# Uncharacterized protein (NT5C1B), Gallus gallus

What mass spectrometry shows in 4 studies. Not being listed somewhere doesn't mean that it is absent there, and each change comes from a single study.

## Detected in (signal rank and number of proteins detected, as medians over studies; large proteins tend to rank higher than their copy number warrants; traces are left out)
• embryonic fibroblasts | #860 of 2300 (1 study)
• bursa of Fabricius (Gallus gallus with Reticuloendotheliosis virus) | #1900 of 5600 (1 study)
• chondrogenic micromass culture | #3100 of 5900 (1 study)

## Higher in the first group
• chondrogenic micromass cultures from chicken embryonic limb bud chondroprogenitor cells | day 15 vs day 1 of chondrogenic culture | 2.4× (n=3)

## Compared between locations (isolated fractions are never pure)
• Gallus gallus embryo cells | migrasomes (trypsin) vs cell body | 1.4× lower (n=2)